Proteome of the patient-derived human DIPG cell culture SU-DIPG35 (rows 1–236 of 3317)

SU-DIPG35 was established from a diffuse intrinsic pontine glioma, a lethal paediatric tumour of the brainstem. These cells grow as stem-like cultures in serum-free medium supplemented with EGF, FGF and PDGF. Whole-cell lysate was analysed by label-free mass spectrometry after peptide–HLA complexes had been removed by immunoaffinity capture.

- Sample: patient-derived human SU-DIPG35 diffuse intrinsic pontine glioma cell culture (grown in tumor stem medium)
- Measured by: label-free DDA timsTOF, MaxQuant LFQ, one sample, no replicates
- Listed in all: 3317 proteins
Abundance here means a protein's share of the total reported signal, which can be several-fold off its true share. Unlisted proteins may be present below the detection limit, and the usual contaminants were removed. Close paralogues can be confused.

- H2AC14/H2AC12/H2AC11/… – Histone H2A type 1-J [Q99878]: 3.5%
- H2BC9/H2BC18/H2BC14/… – Histone H2B type 1-H [Q93079]: 2.2%
- VIM – Vimentin [P08670]: 2%
- TUBB2B – Tubulin beta-2B chain [Q9BVA1]: 1.9%
- ACTG1 – Actin, cytoplasmic 2 [P63261]: 1.4%
- H4C1 – Histone H4 [P62805]: 1.3%
- TUBA1A – Tubulin alpha-1A chain [Q71U36]: 1.3%
- GAPDH – Glyceraldehyde-3-phosphate dehydrogenase [P04406]: 1.1%
- H3-3A – Histone H3.3 [P84243]: 0.96%
- TUBB4B – Tubulin beta-4B chain [P68371]: 0.74%
- MDH2 – Malate dehydrogenase, mitochondrial [P40926]: 0.74%
- HNRNPU – Heterogeneous nuclear ribonucleoprotein U [Q00839]: 0.72%
- MIF – Macrophage migration inhibitory factor [P14174]: 0.71%
- EEF1A1/EEF1A1P5 – Elongation factor 1-alpha 1 [P68104]: 0.67%
- H1-4 – Histone H1.4 [P10412]: 0.61%
- H2BC17/H2BC21/H2BC3 – Histone H2B type 1-O [P23527]: 0.51%
- GFAP – Glial fibrillary acidic protein [P14136]: 0.48%
- SLC25A6 – ADP/ATP translocase 3 [P12236]: 0.48%
- HNRNPA1/HNRNPA1L2 – Heterogeneous nuclear ribonucleoprotein A1 [P09651]: 0.47%
- CANX – Calnexin [P27824]: 0.47%
- RPS27A – Ubiquitin-ribosomal protein eS31 fusion protein [P62979]: 0.46%
- HSPA8 – Heat shock cognate 71 kDa protein [P11142]: 0.43%
- ATP5F1B – ATP synthase F(1) complex subunit beta, mitochondrial [P06576]: 0.42%
- ENO1 – Alpha-enolase [P06733]: 0.42%
- RAN – GTP-binding nuclear protein Ran [P62826]: 0.41%
- NPM1 – Nucleophosmin [P06748]: 0.38%
- HNRNPD – Heterogeneous nuclear ribonucleoprotein D0 [Q14103]: 0.38%
- H2AC21 – Histone H2A type 2-B [Q8IUE6]: 0.37%
- RPSA – Small ribosomal subunit protein uS2 [P08865]: 0.35%
- TUBB – Tubulin beta chain [P07437]: 0.35%
- PFN1 – Profilin-1 [P07737]: 0.34%
- HNRNPA2B1 – Heterogeneous nuclear ribonucleoproteins A2/B1 [P22626]: 0.33%
- CKB – Creatine kinase B-type [P12277]: 0.33%
- HSPE1 – 10 kDa heat shock protein, mitochondrial [P61604]: 0.33%
- ANXA5 – Annexin A5 [P08758]: 0.33%
- PPIA – Peptidyl-prolyl cis-trans isomerase A [P62937]: 0.32%
- HSPB1 – Heat shock protein beta-1 [P04792]: 0.32%
- SRSF3 – Serine/arginine-rich splicing factor 3 [P84103]: 0.31%
- NES – Nestin [P48681]: 0.31%
- HSP90AA1 – Heat shock protein HSP 90-alpha [P07900]: 0.29%
- HSPD1 – 60 kDa heat shock protein, mitochondrial [P10809]: 0.28%
- PDIA3 – Protein disulfide-isomerase A3 [P30101]: 0.27%
- IDH2 – Isocitrate dehydrogenase [NADP], mitochondrial [P48735]: 0.27%
- RPS18 – Small ribosomal subunit protein uS13 [P62269]: 0.27%
- HNRNPK – Heterogeneous nuclear ribonucleoprotein K [P61978]: 0.27%
- HSP90B1 – Endoplasmin [P14625]: 0.26%
- HNRNPC – Heterogeneous nuclear ribonucleoproteins C1/C2 [P07910]: 0.26%
- VDAC1 – Non-selective voltage-gated ion channel VDAC1 [P21796]: 0.26%
- CLU – Clusterin [P10909]: 0.26%
- CFL1 – Cofilin-1 [P23528]: 0.25%
- ALDH3A2 – Aldehyde dehydrogenase family 3 member A2 [P51648]: 0.25%
- TPI1 – Triosephosphate isomerase [P60174]: 0.25%
- RPL6 – Large ribosomal subunit protein eL6 [Q02878]: 0.25%
- LGALS1 – Galectin-1 [P09382]: 0.25%
- HSPA5 – Endoplasmic reticulum chaperone BiP [P11021]: 0.24%
- RPL3 – Large ribosomal subunit protein uL3 [P39023]: 0.24%
- HMGB1 – High mobility group protein B1 [P09429]: 0.23%
- H3C15 – Histone H3.2 [Q71DI3]: 0.23%
- H2AC6 – Histone H2A type 1-C [Q93077]: 0.22%
- RPL4 – Large ribosomal subunit protein uL4 [P36578]: 0.22%
- PKM – Pyruvate kinase PKM [P14618]: 0.22%
- RPS16 – Small ribosomal subunit protein uS9 [P62249]: 0.21%
- PPIB – Peptidyl-prolyl cis-trans isomerase B [P23284]: 0.21%
- SERPINH1 – Serpin H1 [P50454]: 0.21%
- RPS29 – Small ribosomal subunit protein uS14 [P62273]: 0.21%
- PARP1 – Poly [ADP-ribose] polymerase 1 [P09874]: 0.2%
- GANAB – Neutral alpha-glucosidase AB [Q14697]: 0.2%
- HNRNPR – Heterogeneous nuclear ribonucleoprotein R [O43390]: 0.2%
- ACTB – Actin, cytoplasmic 1 [P60709]: 0.19%
- RPL7A – Large ribosomal subunit protein eL8 [P62424]: 0.19%
- EEF1G – Elongation factor 1-gamma [P26641]: 0.19%
- RPS4X – Small ribosomal subunit protein eS4, X isoform [P62701]: 0.19%
- RPS10 – Small ribosomal subunit protein eS10 [P46783]: 0.19%
- GSTP1 – Glutathione S-transferase P [P09211]: 0.19%
- TAGLN2 – Transgelin-2 [P37802]: 0.18%
- HSPA9 – Stress-70 protein, mitochondrial [P38646]: 0.18%
- RPL24 – Large ribosomal subunit protein eL24 [P83731]: 0.18%
- HSP90AB1 – Heat shock protein HSP 90-beta [P08238]: 0.18%
- H2AZ2/H2AZ1 – Histone H2A.V [Q71UI9]: 0.18%
- RPLP2 – Large ribosomal subunit protein P2 [P05387]: 0.18%
- MACROH2A1 – Core histone macro-H2A.1 [O75367]: 0.18%
- YWHAE – 14-3-3 protein epsilon [P62258]: 0.17%
- PDIA6 – Protein disulfide-isomerase A6 [Q15084]: 0.17%
- DDX39B – Spliceosome RNA helicase DDX39B [Q13838]: 0.17%
- HNRNPL – Heterogeneous nuclear ribonucleoprotein L [P14866]: 0.17%
- RPLP1 – Large ribosomal subunit protein P1 [P05386]: 0.17%
- RPL7 – Large ribosomal subunit protein uL30 [P18124]: 0.17%
- ALDOA – Fructose-bisphosphate aldolase A [P04075]: 0.16%
- RPS17 – Small ribosomal subunit protein eS17 [P08708]: 0.16%
- HNRNPAB – Heterogeneous nuclear ribonucleoprotein A/B [Q99729]: 0.16%
- HNRNPM – Heterogeneous nuclear ribonucleoprotein M [P52272]: 0.16%
- MACF1 – Microtubule-actin cross-linking factor 1, isoforms 1/2/3/4/5 [Q9UPN3]: 0.16%
- ATP5F1A – ATP synthase F(1) complex subunit alpha, mitochondrial [P25705]: 0.16%
- EEF2 – Elongation factor 2 [P13639]: 0.16%
- TUBB3 – Tubulin beta-3 chain [Q13509]: 0.16%
- TUBA1B – Tubulin alpha-1B chain [P68363]: 0.15%
- MRTO4 – mRNA turnover protein 4 homolog [Q9UKD2]: 0.15%
- DDX17 – Probable ATP-dependent RNA helicase DDX17 [Q92841]: 0.15%
- RPL21 – Large ribosomal subunit protein eL21 [P46778]: 0.15%
- RPL17 – Large ribosomal subunit protein uL22 [P18621]: 0.15%
- PSIP1 – PC4 and SFRS1-interacting protein [O75475]: 0.15%
- RPS3A – Small ribosomal subunit protein eS1 [P61247]: 0.15%
- DBI – Acyl-CoA-binding protein [P07108]: 0.15%
- RPL27A – Large ribosomal subunit protein uL15 [P46776]: 0.15%
- P4HB – Protein disulfide-isomerase [P07237]: 0.15%
- PGK1 – Phosphoglycerate kinase 1 [P00558]: 0.14%
- CSE1L – Exportin-2 [P55060]: 0.14%
- RPS15A – Small ribosomal subunit protein uS8 [P62244]: 0.14%
- PHB2 – Prohibitin-2 [Q99623]: 0.14%
- RPS13 – Small ribosomal subunit protein uS15 [P62277]: 0.14%
- RPL38 – Large ribosomal subunit protein eL38 [P63173]: 0.14%
- RPS7 – Small ribosomal subunit protein eS7 [P62081]: 0.14%
- RPL23A – Large ribosomal subunit protein uL23 [P62750]: 0.14%
- SLC25A3 – Solute carrier family 25 member 3 [Q00325]: 0.14%
- HSP90AB2P – Putative heat shock protein HSP 90-beta 2 [Q58FF8]: 0.14%
- HLA-A – HLA class I histocompatibility antigen, A alpha chain [P04439]: 0.14%
- PRDX2 – Peroxiredoxin-2 [P32119]: 0.14%
- DHX9 – ATP-dependent RNA helicase A [Q08211]: 0.13%
- RPLP0/RPLP0P6 – Large ribosomal subunit protein uL10 [P05388]: 0.13%
- RPS26/RPS26P11 – Small ribosomal subunit protein eS26 [P62854]: 0.13%
- MSN – Moesin [P26038]: 0.13%
- TUFM – Elongation factor Tu, mitochondrial [P49411]: 0.13%
- SRSF10 – Serine/arginine-rich splicing factor 10 [O75494]: 0.13%
- MT-CO2 – Cytochrome c oxidase subunit 2 [P00403]: 0.13%
- CLTC – Clathrin heavy chain 1 [Q00610]: 0.13%
- HADH – Hydroxyacyl-coenzyme A dehydrogenase, mitochondrial [Q16836]: 0.13%
- RPL18 – Large ribosomal subunit protein eL18 [Q07020]: 0.13%
- RPL35 – Large ribosomal subunit protein uL29 [P42766]: 0.13%
- PHB1 – Prohibitin 1 [P35232]: 0.13%
- CALR – Calreticulin [P27797]: 0.13%
- SRSF1 – Serine/arginine-rich splicing factor 1 [Q07955]: 0.13%
- RAB7A – Ras-related protein Rab-7a [P51149]: 0.13%
- HNRNPH1 – Heterogeneous nuclear ribonucleoprotein H [P31943]: 0.13%
- CYB5R3 – NADH-cytochrome b5 reductase 3 [P00387]: 0.13%
- PRDX1 – Peroxiredoxin-1 [Q06830]: 0.13%
- EPHX1 – Epoxide hydrolase 1 [P07099]: 0.13%
- SHMT2 – Serine hydroxymethyltransferase, mitochondrial [P34897]: 0.12%
- TXNDC5 – Thioredoxin domain-containing protein 5 [Q8NBS9]: 0.12%
- RPN1 – Dolichyl-diphosphooligosaccharide--protein glycosyltransferase subunit 1 [P04843]: 0.12%
- FTO – Alpha-ketoglutarate-dependent dioxygenase FTO [Q9C0B1]: 0.12%
- RPL26 – Large ribosomal subunit protein uL24 [P61254]: 0.12%
- SET/SETSIP – Protein SET [Q01105]: 0.12%
- LRRC59 – Leucine-rich repeat-containing protein 59 [Q96AG4]: 0.12%
- CS – Citrate synthase, mitochondrial [O75390]: 0.12%
- TUBB2A – Tubulin beta-2A chain [Q13885]: 0.12%
- RPL10A – Large ribosomal subunit protein uL1 [P62906]: 0.12%
- MAP1B – Microtubule-associated protein 1B [P46821]: 0.12%
- HADHA – Trifunctional enzyme subunit alpha, mitochondrial [P40939]: 0.12%
- NME2/NME2P1 – Nucleoside diphosphate kinase B [P22392]: 0.12%
- NONO – Non-POU domain-containing octamer-binding protein [Q15233]: 0.12%
- ATP5PD – ATP synthase peripheral stalk subunit d, mitochondrial [O75947]: 0.11%
- MATR3 – Matrin-3 [P43243]: 0.11%
- PRKCSH – Glucosidase 2 subunit beta [P14314]: 0.11%
- STMN1 – Stathmin [P16949]: 0.11%
- HADHB – Trifunctional enzyme subunit beta, mitochondrial [P55084]: 0.11%
- UBA1 – Ubiquitin-like modifier-activating enzyme 1 [P22314]: 0.11%
- RPS19 – Small ribosomal subunit protein eS19 [P39019]: 0.11%
- ALYREF – THO complex subunit 4 [Q86V81]: 0.11%
- GOT2 – Aspartate aminotransferase, mitochondrial [P00505]: 0.11%
- NIPSNAP1 – Protein NipSnap homolog 1 [Q9BPW8]: 0.11%
- NCL – Nucleolin [P19338]: 0.11%
- XRCC6 – X-ray repair cross-complementing protein 6 [P12956]: 0.11%
- ACAT1 – Acetyl-CoA acetyltransferase, mitochondrial [P24752]: 0.11%
- RPS2 – Small ribosomal subunit protein uS5 [P15880]: 0.11%
- RPS27 – Small ribosomal subunit protein eS27 [P42677]: 0.11%
- ERP29 – Endoplasmic reticulum resident protein 29 [P30040]: 0.11%
- ILF2 – Interleukin enhancer-binding factor 2 [Q12905]: 0.11%
- SFPQ – Splicing factor, proline- and glutamine-rich [P23246]: 0.1%
- RPL12 – Large ribosomal subunit protein uL11 [P30050]: 0.1%
- FUS – RNA-binding protein FUS [P35637]: 0.1%
- RHOA – Transforming protein RhoA [P61586]: 0.1%
- PRDX6 – Peroxiredoxin-6 [P30041]: 0.1%
- CBX3 – Chromobox protein homolog 3 [Q13185]: 0.1%
- HP1BP3 – Heterochromatin protein 1-binding protein 3 [Q5SSJ5]: 0.1%
- ATP5PO – ATP synthase peripheral stalk subunit OSCP, mitochondrial [P48047]: 0.1%
- LDHB – L-lactate dehydrogenase B chain [P07195]: 0.1%
- RPL23 – Large ribosomal subunit protein uL14 [P62829]: 0.1%
- DLD – Dihydrolipoyl dehydrogenase, mitochondrial [P09622]: 0.1%
- LMNA – Prelamin-A/C [P02545]: 0.1%
- ATP5MF – ATP synthase F(0) complex subunit f, mitochondrial [P56134]: 0.1%
- RPL32 – Large ribosomal subunit protein eL32 [P62910]: 0.1%
- MYL6 – Myosin light polypeptide 6 [P60660]: 0.1%
- NME1 – Nucleoside diphosphate kinase A [P15531]: 0.099%
- VCP – Transitional endoplasmic reticulum ATPase [P55072]: 0.099%
- EIF4A1 – Eukaryotic initiation factor 4A-I [P60842]: 0.099%
- QKI – KH domain-containing RNA-binding protein QKI [Q96PU8]: 0.098%
- RPL27 – Large ribosomal subunit protein eL27 [P61353]: 0.098%
- RPL18A – Large ribosomal subunit protein eL20 [Q02543]: 0.097%
- HDGF – Hepatoma-derived growth factor [P51858]: 0.097%
- RPS23 – Small ribosomal subunit protein uS12 [P62266]: 0.097%
- PRDX5 – Peroxiredoxin-5, mitochondrial [P30044]: 0.097%
- NAP1L1 – Nucleosome assembly protein 1-like 1 [P55209]: 0.096%
- VDAC2 – Non-selective voltage-gated ion channel VDAC2 [P45880]: 0.096%
- HSD17B10 – 3-hydroxyacyl-CoA dehydrogenase type-2 [Q99714]: 0.096%
- CCT3 – T-complex protein 1 subunit gamma [P49368]: 0.095%
- ACTN4 – Alpha-actinin-4 [O43707]: 0.094%
- SNRPE – Small nuclear ribonucleoprotein E [P62304]: 0.093%
- PRCP – Lysosomal Pro-X carboxypeptidase [P42785]: 0.093%
- EEF1B2 – Elongation factor 1-beta [P24534]: 0.092%
- RPL5 – Large ribosomal subunit protein uL18 [P46777]: 0.092%
- CPNE1 – Copine-1 [Q99829]: 0.092%
- RPL8 – Large ribosomal subunit protein uL2 [P62917]: 0.091%
- ILF3 – Interleukin enhancer-binding factor 3 [Q12906]: 0.091%
- FLNA – Filamin-A [P21333]: 0.091%
- RPS3 – Small ribosomal subunit protein uS3 [P23396]: 0.091%
- RPS6 – Small ribosomal subunit protein eS6 [P62753]: 0.091%
- RAB1A – Ras-related protein Rab-1A [P62820]: 0.091%
- RPS15 – Small ribosomal subunit protein uS19 [P62841]: 0.09%
- RPL13 – Large ribosomal subunit protein eL13 [P26373]: 0.09%
- CTSD – Cathepsin D [P07339]: 0.089%
- RALY – RNA-binding protein Raly [Q9UKM9]: 0.088%
- XRCC5 – X-ray repair cross-complementing protein 5 [P13010]: 0.088%
- FABP7 – Fatty acid-binding protein, brain [O15540]: 0.088%
- RPL14 – Large ribosomal subunit protein eL14 [P50914]: 0.087%
- SRSF2 – Serine/arginine-rich splicing factor 2 [Q01130]: 0.087%
- RPS24 – Small ribosomal subunit protein eS24 [P62847]: 0.087%
- HNRNPH3 – Heterogeneous nuclear ribonucleoprotein H3 [P31942]: 0.086%
- GNB1 – Guanine nucleotide-binding protein G(I)/G(S)/G(T) subunit beta-1 [P62873]: 0.086%
- CCT2 – T-complex protein 1 subunit beta [P78371]: 0.086%
- H1-10 – Histone H1.10 [Q92522]: 0.086%
- EIF5A/EIF5AL1 – Eukaryotic translation initiation factor 5A-1 [P63241]: 0.085%
- PTBP1 – Polypyrimidine tract-binding protein 1 [P26599]: 0.085%
- RPL36 – Large ribosomal subunit protein eL36 [Q9Y3U8]: 0.085%
- RAB5C – Ras-related protein Rab-5C [P51148]: 0.084%
- CRABP1 – Cellular retinoic acid-binding protein 1 [P29762]: 0.084%
- AKR1A1 – Aldo-keto reductase family 1 member A1 [P14550]: 0.084%
- TRIM28 – Transcription intermediary factor 1-beta [Q13263]: 0.084%
- RPL10 – Large ribosomal subunit protein uL16 [P27635]: 0.083%
- RPL35A – Large ribosomal subunit protein eL33 [P18077]: 0.083%
- SLC25A1 – Tricarboxylate transport protein, mitochondrial [P53007]: 0.083%
- PCBP2 – Poly(rC)-binding protein 2 [Q15366]: 0.083%
- FKBP10 – Peptidyl-prolyl cis-trans isomerase FKBP10 [Q96AY3]: 0.083%
- RACK1 – Small ribosomal subunit protein RACK1 [P63244]: 0.083%
- DDOST – Dolichyl-diphosphooligosaccharide--protein glycosyltransferase 48 kDa subunit [P39656]: 0.082%
- PI15 – Peptidase inhibitor 15 [O43692]: 0.082%
- SRSF9 – Serine/arginine-rich splicing factor 9 [Q13242]: 0.081%

Vimentin, nestin, GFAP and clusterin are prominent among the most abundant proteins, a pattern typical of glial progenitor-like tumour cells. Histones, hnRNPs and chaperones such as HSP90 and HSPD1 make up much of the rest.